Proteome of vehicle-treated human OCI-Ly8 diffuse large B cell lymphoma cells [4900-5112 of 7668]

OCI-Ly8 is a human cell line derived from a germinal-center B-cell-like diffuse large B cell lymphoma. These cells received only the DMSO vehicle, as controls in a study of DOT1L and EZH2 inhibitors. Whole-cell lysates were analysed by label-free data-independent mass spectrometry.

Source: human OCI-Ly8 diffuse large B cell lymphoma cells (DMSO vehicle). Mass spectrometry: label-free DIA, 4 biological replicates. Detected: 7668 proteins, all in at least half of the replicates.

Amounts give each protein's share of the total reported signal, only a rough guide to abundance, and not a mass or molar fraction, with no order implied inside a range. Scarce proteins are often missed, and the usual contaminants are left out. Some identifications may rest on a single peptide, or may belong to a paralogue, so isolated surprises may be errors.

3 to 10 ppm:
  ABI3
  AFG2A
  AGAP2
  ALKBH4
  ALKBH7
  AMMECR1/AMMECR1L
  ANKRD27
  ANKS1A
  APOBEC3C/APOBEC3D
  ARHGAP27
  ARHGAP30
  ARID3A
  ARRB1
  ATG4B
  AURKAIP1
  BABAM2
  BAG4
  BAK1
  BCKDK
  BIN3
  BLOC1S4
  BLOC1S6
  BLTP1
  BRI3
  C18orf21
  CARNMT1
  CBX2
  CCDC134
  CCDC69
  CCDC93
  CCNC
  CDCA3
  CDKN2C
  CELF2
  CENPE
  CENPM
  CEP85
  CHTF8
  CLN3
  CPT1A
  CRIPT
  CRTAP
  CYFIP1
  DDHD1
  DEGS1
  DENND2D
  DHRS1
  DIRAS1
  DMXL1
  DSN1
  DUS2
  DVL3
  ECSIT
  ELF2
  EML3
  ENG
  FAM78A
  FAM91A1
  FBXL12
  FLVCR1
  FNDC3A
  GCHFR
  GIMAP4/GIMAP6
  GLRX5
  GLTP
  GOLGA4
  GPR89A/GPR89B
  GPS2
  GRAMD4
  GZF1
  HERPUD2
  HLA-E
  HLTF
  HMGN3
  HOOK3
  HPS6
  HS1BP3
  HTRA2
  IFNGR1
  IKBKB
  IL18
  INSR
  INTS10
  INTS2
  IRF2BP1
  ITPR3
  JMJD6
  KCNQ5
  KDM1B
  KLHL7
  KMT2A
  LCLAT1
  LPCAT3
  LRFN4
  LUZP1
  MACO1
  MAD2L2
  MAEA
  MALT1
  MARK3
  MCM10
  MCRS1
  METTL8
  MGAT4B
  MIB1
  MIF4GD
  MT-ND1
  MX1
  MYO1F
  NAA38
  NDUFAF1
  NEK3
  NEK6
  NEK7/NEK6
  NFKB2
  NLRX1
  NMRAL1
  NPC1
  NRP2
  NTHL1
  PCDHB2
  PDE6D
  PEA15
  PEX26
  PLSCR3
  PMM1
  PNPLA6
  PNPLA8
  POF1B
  POLR3D
  PPFIBP1
  PRMT9
  PRPF18
  PTCD2
  R3HDM1
  RAB5IF
  RASAL1
  REEP3
  RLIG1
  RNASEH1
  RNF144B
  RNF220
  RTN2
  RUFY3
  RUNX3
  SAMD1
  SAMD9L
  SCAMP4
  SEPHS2
  SEPSECS
  SERINC3
  SETDB1
  SETMAR
  SLC12A9
  SLC16A3
  SLC39A10
  SLC44A2
  SMAD1
  SMIM13
  SMIM26
  SRCAP
  SRSF8
  SRXN1
  STX10
  TADA1
  TAF4
  TARBP2
  TASOR
  THUMPD2
  TMEM131L
  TMEM258
  TMLHE
  TMT1B
  TPCN1
  TPRG1L
  TPRN
  TRAF3IP3
  TRAPPC14
  TRAPPC6B
  TRIM65
  TRIP11
  TRIP4
  TRIT1
  TRMU
  TSC1
  TSPYL1
  TTC39C
  TUBA1A/TUBA3E
  TUBD1
  TYW3
  UBASH3B
  USP34
  USP4
  USP8
  VPS72
  VPS8
  VRK2
  WASH6P/WASH3P/WASH2P
  WASHC3
  WDR48
  WEE1
  XIAP
  XYLB
  ZCCHC10
  ZCCHC9
  ZFAND1
  ZMYM3
  ZNF101
  ZNF106
  ZNF430/ZNF100/ZNF737
  ZNF525/ZNF761
  ZNF574
  ZNF592